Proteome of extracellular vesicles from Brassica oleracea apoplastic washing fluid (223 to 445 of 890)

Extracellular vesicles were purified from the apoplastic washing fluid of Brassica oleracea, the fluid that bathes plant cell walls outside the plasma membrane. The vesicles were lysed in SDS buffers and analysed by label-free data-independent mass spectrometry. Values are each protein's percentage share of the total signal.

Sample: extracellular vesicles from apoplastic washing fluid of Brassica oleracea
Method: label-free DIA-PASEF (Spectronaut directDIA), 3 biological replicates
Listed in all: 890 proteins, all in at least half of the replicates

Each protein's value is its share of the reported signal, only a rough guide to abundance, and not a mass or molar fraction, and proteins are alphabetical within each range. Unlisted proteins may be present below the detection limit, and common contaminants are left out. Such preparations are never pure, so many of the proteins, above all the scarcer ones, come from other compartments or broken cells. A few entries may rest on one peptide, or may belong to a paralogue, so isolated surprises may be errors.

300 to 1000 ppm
A0A0D2ZQD7 (DDT domain-containing protein); A0A0D2ZR55 (Semialdehyde dehydrogenase NAD-binding domain-containing protein); A0A0D2ZSK7 (14-3-3 domain-containing protein); A0A0D2ZTY4 (glutathione transferase); A0A0D2ZUC0 (Insulin-degrading enzyme-like 1, peroxisomal); A0A0D3A0S6 (N-acyl-aliphatic-L-amino acid amidohydrolase); A0A0D3A177 (Formamidase); A0A0D3A1K3 (Serine carboxypeptidase S28 family protein); A0A0D3A1T9 (Cyclase family protein); A0A0D3A305 (Cytosol aminopeptidase domain-containing protein); A0A0D3A3F9 (Xaa-Pro dipeptidase); A0A0D3A3X1 (Peptidase M20 dimerisation domain-containing protein); A0A0D3A438 (Adenylosuccinate lyase); A0A0D3A4N1 (FAD-binding PCMH-type domain-containing protein); A0A0D3A4N3 (tripeptidyl-peptidase II); A0A0D3A6Z4 (Phytocyanin domain-containing protein).
A0A0D3A7P6 (glucan endo-1,3-beta-D-glucosidase); A0A0D3A7Q7 (Dihydrolipoyl dehydrogenase); A0A0D3AB38 (Glycoside hydrolase family 31 N-terminal domain-containing protein); A0A0D3ABM2 (Uncharacterized protein); A0A0D3ACW2 (Stress-response A/B barrel domain-containing protein); A0A0D3ADS4 (Subtilisin-like protease); A0A0D3AEF6 (thioredoxin-dependent peroxiredoxin); A0A0D3AEK1 (Superoxide dismutase); A0A0D3AFU0 (thioglucosidase); A0A0D3AIF5 (14-3-3 domain-containing protein); A0A0D3AIG0 (oligopeptidase A); A0A0D3AJU4 (ATP-dependent (S)-NAD(P)H-hydrate dehydratase); A0A0D3AK68 (Germin-like protein); A0A0D3ALA7 (glucan endo-1,3-beta-D-glucosidase); A0A0D3ALU9 (Histidine kinase/HSP90-like ATPase domain-containing protein); A0A0D3AQ01 (CRAL-TRIO domain-containing protein).
A0A0D3AQY5 (Prolyl endopeptidase); A0A0D3ARK5 (V-type proton ATPase catalytic subunit A); A0A0D3ARR0 (Phosphoglycerate kinase); A0A0D3ARV8 (3-isopropylmalate dehydrogenase); A0A0D3ASV4 (Amine oxidase); A0A0D3AT44 (Nucleoside diphosphate kinase); A0A0D3AUW5 (Sulfite oxidase); A0A0D3B0M4 (Aspartate aminotransferase); A0A0D3B0N8 (alpha-glucosidase); A0A0D3B0R0 (CN hydrolase domain-containing protein); A0A0D3B154 (Isocitrate dehydrogenase); A0A0D3B1H2 (4-hydroxy-4-methyl-2-oxoglutarate aldolase); A0A0D3B4A5 (glutathione transferase); A0A0D3B4B4 (Uncharacterized protein); A0A0D3B4E0 (fructokinase); A0A0D3B4P2 (Uncharacterized protein).
A0A0D3B5V1 (Jacalin-type lectin domain-containing protein); A0A0D3B6P3 (Neprosin domain-containing protein); A0A0D3B8E0 (Arginase); A0A0D3B8T1 (glutathione transferase); A0A0D3B963 (Aquaporin); A0A0D3B9K2 (5-methyltetrahydropteroyltriglutamate--homocysteine S-methyltransferase); A0A0D3B9P4 (Uncharacterized protein); A0A0D3BAY4 (Chitin-binding type-1 domain-containing protein); A0A0D3BD05 (Uncharacterized protein); A0A0D3BEN1 (Serine carboxypeptidase S28 family protein); A0A0D3BF28 (Fibronectin type III-like domain-containing protein); A0A0D3BF47 (CN hydrolase domain-containing protein); A0A0D3BG61 (FAS1 domain-containing protein); A0A0D3BHB8 (Isovaleryl-CoA dehydrogenase, mitochondrial); A0A0D3BHP4 (Alpha-1,4 glucan phosphorylase); A0A0D3BJ21 (Translation elongation factor EF1B beta/delta subunit guanine nucleotide exchange domain-containing protein).
A0A0D3BJI9 (PLAT domain-containing protein); A0A0D3BK76 (Aconitate hydratase); A0A0D3BK99 (Adenylosuccinate lyase); A0A0D3BKF0 (PCI domain-containing protein); A0A0D3BLL1 (LL-diaminopimelate aminotransferase); A0A0D3BLQ1 (Aminopeptidase); A0A0D3BLU5 (Serine hydroxymethyltransferase); A0A0D3BMD0 (Acid phosphatase); A0A0D3BNJ0 (glutathione transferase); A0A0D3BPL2 (chitinase); A0A0D3BPM1 (Cysteine synthase); A0A0D3BR09 (Neutral ceramidase); A0A0D3BR44 (NADP-dependent oxidoreductase domain-containing protein); A0A0D3BST8 (Dienelactone hydrolase domain-containing protein); A0A0D3BTP6 (Peptidyl-prolyl cis-trans isomerase); A0A0D3BU47 (Beta-galactosidase).
A0A0D3BYV0 (Serine hydroxymethyltransferase); A0A0D3BZ09 (3-hydroxyisobutyryl-CoA hydrolase); A0A0D3C059 (Glutaredoxin domain-containing protein); A0A0D3C1Y8 (Cytochrome b5 heme-binding domain-containing protein); A0A0D3C2E0 (CN hydrolase domain-containing protein); A0A0D3C3N7 (Epithiospecifier protein); A0A0D3C3W8 (Caleosin); A0A0D3C4L8 (phosphopyruvate hydratase); A0A0D3C5V4 (phosphoenolpyruvate carboxylase); A0A0D3C7E8 (FAS1 domain-containing protein); A0A0D3C8E0 (L-ascorbate peroxidase); A0A0D3C8E5 (Elongation factor 1-alpha); A0A0D3C9R4 (Fumarylacetoacetase); A0A0D3C9T6 (Glyceraldehyde-3-phosphate dehydrogenase); A0A0D3CC63 (Dipeptidylpeptidase IV N-terminal domain-containing protein); A0A0D3CCE5 (14-3-3 domain-containing protein).
A0A0D3CCM8 (phosphoglucomutase (alpha-D-glucose-1,6-bisphosphate-dependent)); A0A0D3CK13 (DJ-1/PfpI domain-containing protein); A0A0D3CM23 (DOMON domain-containing protein); A0A0D3CMQ7 (Tryptophan synthase beta chain-like PALP domain-containing protein); A0A0D3CNU8 (Cysteine protease); A0A0D3CNY8 (Serpin domain-containing protein); A0A0D3CP07 (3-hydroxyisobutyrate dehydrogenase-like 1, mitochondrial); A0A0D3CPR2 (Prolyl endopeptidase); A0A0D3CQE1 (Malate dehydrogenase); A0A0D3CQF2 (Phosphoenolpyruvate carboxylase); A0A0D3CS94 (Uncharacterized protein); A0A0D3CSI8 (Proteasome alpha-type subunits domain-containing protein); A0A0D3CSM0 (acylaminoacyl-peptidase); A0A0D3CVR6 (Nudix hydrolase domain-containing protein); A0A0D3CVY3 (Bulb-type lectin domain-containing protein); A0A0D3CW05 (14-3-3 domain-containing protein).
A0A0D3CWI0 (ornithine carbamoyltransferase); A0A0D3CWX7 (Uncharacterized protein); A0A0D3CYA6 (Glutamate decarboxylase); A0A0D3CYT5 (Alpha-L-fucosidase); A0A0D3CZ14 (Uncharacterized protein); A0A0D3D0B6 (Trypsin inhibitor); A0A0D3D0C0 (Trypsin inhibitor); A0A0D3D0S5 (Pathogenesis-related protein 5-like); A0A0D3D106 (PCI domain-containing protein); A0A0D3D108 (Vacuolar proton pump subunit B); A0A0D3D123 (Uncharacterized protein); A0A0D3D125 (Dehydrin); A0A0D3D1J9 (14-3-3 domain-containing protein); A0A0D3D2X3 (Expansin-like EG45 domain-containing protein); A0A0D3D3J6 (LysM domain-containing protein); A0A0D3D6Y7 (Glutathione S-transferase).
A0A0D3D8S0 (S-(hydroxymethyl)glutathione dehydrogenase); A0A0D3D9W0 (Cysteine proteinase inhibitor); A0A0D3DBS9 (Gnk2-homologous domain-containing protein); A0A0D3DEK7 (L-lactate dehydrogenase); A0A0D3DF59 (Plasma membrane-associated cation-binding protein 1); A0A0D3DGP5 (Nucleoside phosphorylase domain-containing protein); A0A0D3DI30 (AB hydrolase-1 domain-containing protein); A0A0D3DIM7 (Peptidase A1 domain-containing protein); A0A0D3DLT0 (acylaminoacyl-peptidase); A0A0D3DNK7 (Histone H2A/H2B/H3 domain-containing protein); A0A0D3DNK8 (Calreticulin); A0A0D3DPH3 (allene-oxide cyclase); A0A0D3DR39 (PABS domain-containing protein); A0A0D3DT25 (Glutathione reductase); A0A0D3DT94 (Chalcone-flavonone isomerase family protein); A0A0D3DUQ7 (FAS1 domain-containing protein).
A0A0D3DW83 (Fructose-bisphosphate aldolase); A0A0D3DW88 (NADP-dependent oxidoreductase domain-containing protein); A0A0D3DWF6 (Profilin); A0A0D3DWU7 (alanine transaminase); A0A0D3E0X8 (ATP citrate synthase); A0A0D3E1K3 (MPN domain-containing protein); A0A0D3E235 (Ultraviolet-B receptor UVR8); A0A0D3E2H1 (Subtilisin-like protease); A0A0D3E2H3 (Subtilisin-like protease); A0A0D3E317 (Peptidyl-prolyl cis-trans isomerase); A0A0D3E3Z1 (Succinate--CoA ligase); A0A0D3EBU1 (Profilin); A0A0D3EGW9 (ATP-dependent Clp protease proteolytic subunit); A0A0D3EH93 (Peroxidase); A0A0D3EH94 (Peroxidase).

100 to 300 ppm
A0A0D2ZQG6 (Ribulose bisphosphate carboxylase large chain); A0A0D2ZYV0 (YjeF C-terminal domain-containing protein); A0A0D3A156 (phosphoenolpyruvate carboxykinase (ATP)); A0A0D3A176 (Formamidase); A0A0D3A267 (LL-diaminopimelate aminotransferase); A0A0D3A2Q4 (Aspartate aminotransferase); A0A0D3A2Y1 (glucan endo-1,3-beta-D-glucosidase); A0A0D3A7J3 (AB hydrolase-1 domain-containing protein); A0A0D3A8N2 (Tetraspanin-3); A0A0D3AC35 (MATH domain-containing protein); A0A0D3ACD4 (Peptidase M16C associated domain-containing protein); A0A0D3AEE9 (Lysine--tRNA ligase).
A0A0D3AK24 (AAA+ ATPase domain-containing protein); A0A0D3AKA7 (FAD-binding PCMH-type domain-containing protein); A0A0D3AKC5 (EF-hand domain-containing protein); A0A0D3AL10 (UDP-glucuronate decarboxylase); A0A0D3AN38 (methionine S-methyltransferase); A0A0D3AW15 (Alpha-galactosidase); A0A0D3AZU9 (mannosyl-glycoprotein endo-beta-N-acetylglucosaminidase); A0A0D3B0E0 (Pectinesterase); A0A0D3B0V8 (Alpha-L-arabinofuranosidase B arabinose-binding domain-containing protein); A0A0D3B1X2 (ATP-dependent (S)-NAD(P)H-hydrate dehydratase); A0A0D3B244 (Germin-like protein); A0A0D3B358 (RuBisCO large subunit-binding protein subunit beta, chloroplastic).
A0A0D3B5T5 (Uncharacterized protein); A0A0D3BAL2 (assimilatory sulfite reductase (ferredoxin)); A0A0D3BDA5 (Large ribosomal subunit protein uL18 C-terminal eukaryotes domain-containing protein); A0A0D3BHP7 (beta-glucosidase); A0A0D3BIK4 (GRAM domain-containing protein); A0A0D3BND8 (Peptidase S9 prolyl oligopeptidase catalytic domain-containing protein); A0A0D3BP47 (S-formylglutathione hydrolase); A0A0D3BRA6 (Uncharacterized protein); A0A0D3BWS9 (Guanosine nucleotide diphosphate dissociation inhibitor); A0A0D3BYD1 (Pyruvate kinase); A0A0D3C2G7 (RuBisCO large subunit-binding protein subunit alpha, chloroplastic); A0A0D3C387 (glutathione transferase).
A0A0D3C4W8 (Neutral ceramidase); A0A0D3C8M1 (Uncharacterized protein); A0A0D3CA11 (MD-2-related lipid-recognition domain-containing protein); A0A0D3CBK0 (NmrA-like domain-containing protein); A0A0D3CJP4 (Isochorismatase-like domain-containing protein); A0A0D3CLR1 (Legume lectin domain-containing protein); A0A0D3CTH4 (monodehydroascorbate reductase (NADH)); A0A0D3CVZ5 (Glutathione S-transferase); A0A0D3CWL2 (aminobutyraldehyde dehydrogenase); A0A0D3CWP9 (phosphoribosylformylglycinamidine synthase); A0A0D3D0U8 (NmrA-like domain-containing protein); A0A0D3D851 (Subtilisin-like protease).
A0A0D3D8I0 (Uncharacterized protein); A0A0D3DBJ0 (Alpha-1,4 glucan phosphorylase); A0A0D3DF70 (FAD-binding PCMH-type domain-containing protein); A0A0D3DFX0 (Glucose-6-phosphate isomerase); A0A0D3DK37 (Cysteine protease); A0A0D3DNL4 (Uncharacterized protein); A0A0D3DTM0 (Alpha-galactosidase); A0A0D3DYA3 (Uncharacterized protein); A0A0D3DYD4 (Superoxide dismutase); A0A0D3E413 (monodehydroascorbate reductase (NADH)); A0A0D3E7Z9 (DNA damage-binding protein 1); A0A0D3E801 (Ferredoxin--NADP reductase, chloroplastic).
A0A0D3EB11 (NAD(P)H dehydrogenase (quinone)); A0A0D3EBU7 (asparagine--tRNA ligase); A0A0D3EDB9 (Stress-response A/B barrel domain-containing protein); PFP-ALPHA (Pyrophosphate--fructose 6-phosphate 1-phosphotransferase subunit alpha).